**Amuc_1417 (Glyceraldehyde-3-phosphate dehydrogenase) in Akkermansia muciniphila**

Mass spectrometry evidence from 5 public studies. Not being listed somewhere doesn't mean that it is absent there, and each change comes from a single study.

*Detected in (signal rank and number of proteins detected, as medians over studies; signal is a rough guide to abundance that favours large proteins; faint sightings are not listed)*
cultured cells: rank 3 of 710 (3 studies, 2 to 12)
feces (Mus musculus with Bacteroides caecimuris with Akkermansia muciniphila): rank 50 of 3900 (1 study)

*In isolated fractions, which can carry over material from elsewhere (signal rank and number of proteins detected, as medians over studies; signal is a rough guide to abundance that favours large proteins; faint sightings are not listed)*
cultured cells, EV-free supernatant: rank 5 of 1000 (1 study)
cultured cells, extracellular vesicles: rank 250 of 1200 (1 study)

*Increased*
added Akkermansia muciniphila vs Bacteroides caecimuris alone, in control mice — feces of gnotobiotic mice colonized with Bacteroides caecimuris — 470× (n=6)

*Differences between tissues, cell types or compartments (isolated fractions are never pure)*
extracellular vesicles vs EV-free supernatant — secreted fractions of Akkermansia muciniphila culture medium — 19× lower (n=3)